**Plasmodium falciparum PF3D7_1359200 High mobility group protein B4, putative**

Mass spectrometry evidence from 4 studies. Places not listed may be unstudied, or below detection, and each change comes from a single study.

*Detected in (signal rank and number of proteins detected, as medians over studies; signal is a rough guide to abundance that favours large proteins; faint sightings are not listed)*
stage V gametocytes	#1500 of 2300 (1 study)
cultured cells	#2400 of 3900 (2 studies, 2300 to 2600)
gametocytes	#2900 of 4700 (1 study)
asexual blood stage (Plasmodium falciparum with Homo sapiens)	#3200 of 5900 (1 study)

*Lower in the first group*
Plasmodium falciparum parasites in cultured human red blood cells, whole cell lysate | GID2 knockout vs wild type | 1.7× (n=5)
Plasmodium falciparum IGP2 gametocytes in cultured human red blood cells | DPL deletion vs wild type, day 6 | 1.9× (n=4)
Plasmodium falciparum IGP2 gametocytes in cultured human red blood cells | DPL deletion vs wild type, day 9 | 2.6× (n=4)
Plasmodium falciparum IGP2 gametocytes in cultured human red blood cells | DPL deletion vs wild type, day 12 | 3× (n=4)